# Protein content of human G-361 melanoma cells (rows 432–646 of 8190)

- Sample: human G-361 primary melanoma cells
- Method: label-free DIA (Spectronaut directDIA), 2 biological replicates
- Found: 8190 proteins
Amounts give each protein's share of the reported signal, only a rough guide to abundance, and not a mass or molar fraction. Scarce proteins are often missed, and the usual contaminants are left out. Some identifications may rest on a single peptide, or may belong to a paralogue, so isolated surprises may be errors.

| symbol | description | amount (%) |
| --- | --- | --- |
| COPB2 | Coatomer subunit beta' | 0.044 |
| NDUFS3 | NADH dehydrogenase [ubiquinone] iron-sulfur protein 3, mitochondrial | 0.044 |
| PSMA4 | Proteasome subunit alpha type-4 | 0.044 |
| ADH5 | Alcohol dehydrogenase class-3 | 0.044 |
| ANTXR2 | Anthrax toxin receptor 2 | 0.043 |
| H1-4 | Histone H1.4 | 0.043 |
| ACAA1 | 3-ketoacyl-CoA thiolase, peroxisomal | 0.043 |
| MYH11 | Myosin-11 | 0.043 |
| PLOD3 | Multifunctional procollagen lysine hydroxylase and glycosyltransferase LH3 | 0.043 |
| CAND1 | Cullin-associated NEDD8-dissociated protein 1 | 0.043 |
| BLVRB | Flavin reductase (NADPH) | 0.043 |
| H2AZ1/H2AZ2 | Histone H2A.Z | 0.043 |
| MYH10 | Myosin-10 | 0.043 |
| PSMA6 | Proteasome subunit alpha type-6 | 0.042 |
| RPL24 | Large ribosomal subunit protein eL24 | 0.042 |
| SORD | Sorbitol dehydrogenase | 0.042 |
| RSL1D1 | Ribosomal L1 domain-containing protein 1 | 0.042 |
| ELAVL1 | ELAV-like protein 1 | 0.042 |
| MACROH2A1 | Core histone macro-H2A.1 | 0.042 |
| SRSF9 | Serine/arginine-rich splicing factor 9 | 0.042 |
| RBBP4 | Histone-binding protein RBBP4 | 0.042 |
| EWSR1 | RNA-binding protein EWS | 0.042 |
| TSN | Translin | 0.042 |
| GDI1 | Rab GDP dissociation inhibitor alpha | 0.042 |
| RAB1A | Ras-related protein Rab-1A | 0.042 |
| SSR4 | Translocon-associated protein subunit delta | 0.042 |
| FBL | rRNA 2'-O-methyltransferase fibrillarin | 0.042 |
| ME2 | NAD-dependent malic enzyme, mitochondrial | 0.041 |
| HYOU1 | Hypoxia up-regulated protein 1 | 0.041 |
| CORO1C | Coronin-1C | 0.041 |
| SH3BGRL | Adapter SH3BGRL | 0.041 |
| EFHD2 | EF-hand domain-containing protein D2 | 0.041 |
| PSMC6 | 26S proteasome regulatory subunit 10B | 0.041 |
| FARSA | Phenylalanine--tRNA ligase alpha subunit | 0.041 |
| NAP1L4 | Nucleosome assembly protein 1-like 4 | 0.041 |
| MTHFD2 | Bifunctional methylenetetrahydrofolate dehydrogenase/cyclohydrolase, mitochondrial | 0.041 |
| HSPH1 | Heat shock protein 105 kDa | 0.041 |
| PSAT1 | Phosphoserine aminotransferase | 0.041 |
| ANXA4 | Annexin A4 | 0.041 |
| MARS1 | Methionine--tRNA ligase, cytoplasmic | 0.041 |
| RAD23B | UV excision repair protein RAD23 homolog B | 0.041 |
| SNRPD2 | Small nuclear ribonucleoprotein Sm D2 | 0.041 |
| DDOST | Dolichyl-diphosphooligosaccharide--protein glycosyltransferase 48 kDa subunit | 0.041 |
| GLO1 | Lactoylglutathione lyase | 0.041 |
| IMPDH2 | Inosine-5'-monophosphate dehydrogenase 2 | 0.041 |
| RTN4 | Reticulon-4 | 0.04 |
| HLA-A | HLA class I histocompatibility antigen, A alpha chain | 0.04 |
| ANP32B | Acidic leucine-rich nuclear phosphoprotein 32 family member B | 0.04 |
| PPP2CB | Serine/threonine-protein phosphatase 2A catalytic subunit beta isoform | 0.04 |
| HNRNPH3 | Heterogeneous nuclear ribonucleoprotein H3 | 0.04 |
| GMPS | GMP synthase [glutamine-hydrolyzing] | 0.04 |
| PPP2R1A | Serine/threonine-protein phosphatase 2A 65 kDa regulatory subunit A alpha isoform | 0.04 |
| IDH3A | Isocitrate dehydrogenase [NAD] subunit alpha, mitochondrial | 0.039 |
| PGM1 | Phosphoglucomutase-1 | 0.039 |
| DLD | Dihydrolipoyl dehydrogenase, mitochondrial | 0.039 |
| HNRNPL | Heterogeneous nuclear ribonucleoprotein L | 0.039 |
| MAPRE1 | Microtubule-associated protein RP/EB family member 1 | 0.039 |
| DDB1 | DNA damage-binding protein 1 | 0.039 |
| RALY | RNA-binding protein Raly | 0.039 |
| TPT1 | Translationally-controlled tumor protein | 0.039 |
| DSTN | Destrin | 0.038 |
| HDGF | Hepatoma-derived growth factor | 0.038 |
| RPS24 | Small ribosomal subunit protein eS24 | 0.038 |
| SOD1 | Superoxide dismutase [Cu-Zn] | 0.038 |
| S100A13 | Protein S100-A13 | 0.038 |
| WDR1 | WD repeat-containing protein 1 | 0.038 |
| SPTAN1 | Spectrin alpha chain, non-erythrocytic 1 | 0.038 |
| TAGLN2 | Transgelin-2 | 0.038 |
| PSME1 | Proteasome activator complex subunit 1 | 0.038 |
| CMPK1 | UMP-CMP kinase | 0.038 |
| CLTA | Clathrin light chain A | 0.037 |
| MTHFD1 | C-1-tetrahydrofolate synthase, cytoplasmic | 0.037 |
| PDCD6 | Programmed cell death protein 6 | 0.037 |
| YARS1 | Tyrosine--tRNA ligase, cytoplasmic | 0.037 |
| PSPH | Phosphoserine phosphatase | 0.037 |
| ETF1 | Eukaryotic peptide chain release factor subunit 1 | 0.037 |
| SRI | Sorcin | 0.037 |
| RBMX | RNA-binding motif protein, X chromosome | 0.037 |
| PUF60 | Poly(U)-binding-splicing factor PUF60 | 0.037 |
| S100B | Protein S100-B | 0.037 |
| HSD17B4 | Peroxisomal multifunctional enzyme type 2 | 0.037 |
| HMGB1 | High mobility group protein B1 | 0.037 |
| IMMT | MICOS complex subunit MIC60 | 0.037 |
| NUDC | Nuclear migration protein nudC | 0.037 |
| AP2A1 | AP-2 complex subunit alpha-1 | 0.037 |
| SERBP1 | SERPINE1 mRNA-binding protein 1 | 0.037 |
| STXBP1 | Syntaxin-binding protein 1 | 0.037 |
| RAP1B | Ras-related protein Rap-1b | 0.037 |
| SNRPGP15/SNRPG | Putative small nuclear ribonucleoprotein G-like protein 15 | 0.037 |
| SEC13 | Protein SEC13 homolog | 0.037 |
| ARHGAP1 | Rho GTPase-activating protein 1 | 0.037 |
| GBA1 | Lysosomal acid glucosylceramidase | 0.036 |
| DPYSL5 | Dihydropyrimidinase-related protein 5 | 0.036 |
| RPL21 | Large ribosomal subunit protein eL21 | 0.036 |
| LTA4H | Leukotriene A-4 hydrolase | 0.036 |
| SF1 | Splicing factor 1 | 0.036 |
| ATP5F1C | ATP synthase F(1) complex subunit gamma, mitochondrial | 0.036 |
| TRA2B | Transformer-2 protein homolog beta | 0.036 |
| EIF3C | Eukaryotic translation initiation factor 3 subunit C | 0.036 |
| COPE | Coatomer subunit epsilon | 0.036 |
| PFDN2 | Prefoldin subunit 2 | 0.036 |
| G3BP1 | Ras GTPase-activating protein-binding protein 1 | 0.036 |
| USO1 | General vesicular transport factor p115 | 0.036 |
| HNRNPF | Heterogeneous nuclear ribonucleoprotein F | 0.036 |
| HNRNPA0 | Heterogeneous nuclear ribonucleoprotein A0 | 0.036 |
| SF3B3 | Splicing factor 3B subunit 3 | 0.036 |
| COLGALT1 | Procollagen galactosyltransferase 1 | 0.035 |
| RTCB | RNA-splicing ligase RtcB homolog | 0.035 |
| EIF4G1 | Eukaryotic translation initiation factor 4 gamma 1 | 0.035 |
| FLNB | Filamin-B | 0.035 |
| GSR | Glutathione reductase, mitochondrial | 0.035 |
| GFPT1 | Glutamine--fructose-6-phosphate aminotransferase [isomerizing] 1 | 0.035 |
| RPS27L | Ribosomal protein eS27-like | 0.035 |
| LRRK1 | Leucine-rich repeat serine/threonine-protein kinase 1 | 0.035 |
| EIF4A3 | Eukaryotic initiation factor 4A-III | 0.035 |
| NDUFV2 | NADH dehydrogenase [ubiquinone] flavoprotein 2, mitochondrial | 0.035 |
| CAT | Catalase | 0.035 |
| PAICS | Bifunctional phosphoribosylaminoimidazole carboxylase/phosphoribosylaminoimidazole succinocarboxamide synthetase | 0.035 |
| APOD | Apolipoprotein D | 0.035 |
| CYCS | Cytochrome c | 0.035 |
| C1orf167 | Uncharacterized protein C1orf167 | 0.035 |
| UGDH | UDP-glucose 6-dehydrogenase | 0.035 |
| HSP90AB4P | Putative heat shock protein HSP 90-beta 4 | 0.035 |
| DBNL | Drebrin-like protein | 0.035 |
| PSMC5 | 26S proteasome regulatory subunit 8 | 0.035 |
| COX4I1 | Cytochrome c oxidase subunit 4 isoform 1, mitochondrial | 0.035 |
| HM13 | Signal peptide peptidase | 0.035 |
| EIF3A | Eukaryotic translation initiation factor 3 subunit A | 0.035 |
| UBE2M | NEDD8-conjugating enzyme Ubc12 | 0.035 |
| EIF2S2 | Eukaryotic translation initiation factor 2 subunit 2 | 0.034 |
| NIPSNAP1 | Protein NipSnap homolog 1 | 0.034 |
| PABPC4 | Polyadenylate-binding protein 4 | 0.034 |
| TFG | Protein TFG | 0.034 |
| ESD | S-formylglutathione hydrolase | 0.034 |
| RPL26 | Large ribosomal subunit protein uL24 | 0.034 |
| CSE1L | Exportin-2 | 0.034 |
| PSMD11 | 26S proteasome non-ATPase regulatory subunit 11 | 0.034 |
| PSMA3 | Proteasome subunit alpha type-3 | 0.034 |
| GART | Trifunctional purine biosynthetic protein adenosine-3 | 0.034 |
| TCP1 | T-complex protein 1 subunit alpha | 0.034 |
| ASH2L | Set1/Ash2 histone methyltransferase complex subunit ASH2 | 0.034 |
| FDXR | NADPH:adrenodoxin oxidoreductase, mitochondrial | 0.034 |
| KHDRBS1 | KH domain-containing, RNA-binding, signal transduction-associated protein 1 | 0.034 |
| UQCRB | Cytochrome b-c1 complex subunit 7 | 0.034 |
| SF3B1 | Splicing factor 3B subunit 1 | 0.033 |
| IPO7 | Importin-7 | 0.033 |
| KIF21A | Kinesin-like protein KIF21A | 0.033 |
| NPEPPS | Puromycin-sensitive aminopeptidase | 0.033 |
| CBR3 | Carbonyl reductase [NADPH] 3 | 0.033 |
| ATP5MG | ATP synthase F(0) complex subunit g, mitochondrial | 0.033 |
| PSPC1 | Paraspeckle component 1 | 0.033 |
| DUT | Deoxyuridine 5'-triphosphate nucleotidohydrolase, mitochondrial | 0.033 |
| SNRNP70 | U1 small nuclear ribonucleoprotein 70 kDa | 0.033 |
| PYCR1 | Pyrroline-5-carboxylate reductase 1, mitochondrial | 0.033 |
| HK1 | Hexokinase-1 | 0.033 |
| PFKP | ATP-dependent 6-phosphofructokinase, platelet type | 0.033 |
| PGD | 6-phosphogluconate dehydrogenase, decarboxylating | 0.033 |
| OAT | Ornithine aminotransferase, mitochondrial | 0.033 |
| CLIC4 | Chloride intracellular channel protein 4 | 0.033 |
| NDUFA8 | NADH dehydrogenase [ubiquinone] 1 alpha subcomplex subunit 8 | 0.033 |
| API5 | Apoptosis inhibitor 5 | 0.033 |
| NSUN2 | RNA cytosine C(5)-methyltransferase NSUN2 | 0.033 |
| COPB1 | Coatomer subunit beta | 0.033 |
| IARS1 | Isoleucine--tRNA ligase, cytoplasmic | 0.033 |
| PSMB6 | Proteasome subunit beta type-6 | 0.033 |
| CPOX | Oxygen-dependent coproporphyrinogen-III oxidase, mitochondrial | 0.033 |
| PSMB1 | Proteasome subunit beta type-1 | 0.032 |
| USP5 | Ubiquitin carboxyl-terminal hydrolase 5 | 0.032 |
| BAX | Apoptosis regulator BAX | 0.032 |
| RAB32 | Ras-related protein Rab-32 | 0.032 |
| SETX | Probable helicase senataxin | 0.032 |
| NSFL1C | NSFL1 cofactor p47 | 0.032 |
| TPP1 | Tripeptidyl-peptidase 1 | 0.032 |
| PSMA5 | Proteasome subunit alpha type-5 | 0.032 |
| THRAP3 | Thyroid hormone receptor-associated protein 3 | 0.032 |
| GET3 | ATPase GET3 | 0.032 |
| PSMB3 | Proteasome subunit beta type-3 | 0.032 |
| DARS1 | Aspartate--tRNA ligase, cytoplasmic | 0.032 |
| PACSIN2 | Protein kinase C and casein kinase substrate in neurons protein 2 | 0.032 |
| FDPS | Farnesyl pyrophosphate synthase | 0.032 |
| HNRNPUL1 | Heterogeneous nuclear ribonucleoprotein U-like protein 1 | 0.032 |
| PFN2 | Profilin-2 | 0.032 |
| RAB1B | Ras-related protein Rab-1B | 0.032 |
| ERH | Enhancer of rudimentary homolog | 0.032 |
| CAD | Multifunctional protein CAD | 0.032 |
| SEC31A | Protein transport protein Sec31A | 0.032 |
| NBAS | NBAS subunit of NRZ tethering complex | 0.032 |
| STX7 | Syntaxin-7 | 0.032 |
| BOLA2 | BolA-like protein 2 | 0.032 |
| CUTA | Protein CutA | 0.032 |
| ALYREF | THO complex subunit 4 | 0.031 |
| ARCN1 | Coatomer subunit delta | 0.031 |
| NDUFA5 | NADH dehydrogenase [ubiquinone] 1 alpha subcomplex subunit 5 | 0.031 |
| PSMC2 | 26S proteasome regulatory subunit 7 | 0.031 |
| PRPF19 | Pre-mRNA-processing factor 19 | 0.031 |
| FAHD2A | Oxaloacetate tautomerase FAHD2A, mitochondrial | 0.031 |
| DDX3Y | ATP-dependent RNA helicase DDX3Y | 0.031 |
| MANF | Mesencephalic astrocyte-derived neurotrophic factor | 0.031 |
| MLANA | Melanoma antigen recognized by T-cells 1 | 0.031 |
| CTSZ | Cathepsin Z | 0.031 |
| EIF6 | Eukaryotic translation initiation factor 6 | 0.031 |
| VDAC3 | Non-selective voltage-gated ion channel VDAC3 | 0.031 |
| PSMD7 | 26S proteasome non-ATPase regulatory subunit 7 | 0.031 |
| QARS1 | Glutamine--tRNA ligase | 0.031 |
| COX17 | Cytochrome c oxidase copper chaperone | 0.031 |
| PSMB4 | Proteasome subunit beta type-4 | 0.031 |
| RCC1 | Regulator of chromosome condensation | 0.031 |
| EIF3B | Eukaryotic translation initiation factor 3 subunit B | 0.031 |
| DLST | Dihydrolipoyllysine-residue succinyltransferase component of 2-oxoglutarate dehydrogenase complex, mitochondrial | 0.031 |
| PFKL | ATP-dependent 6-phosphofructokinase, liver type | 0.031 |
| FUBP1 | Far upstream element-binding protein 1 | 0.031 |
| RBM14 | RNA-binding protein 14 | 0.031 |
| MYDGF | Myeloid-derived growth factor | 0.031 |
| ATP6V1E1 | V-type proton ATPase subunit E 1 | 0.031 |
| RCN2 | Reticulocalbin-2 | 0.031 |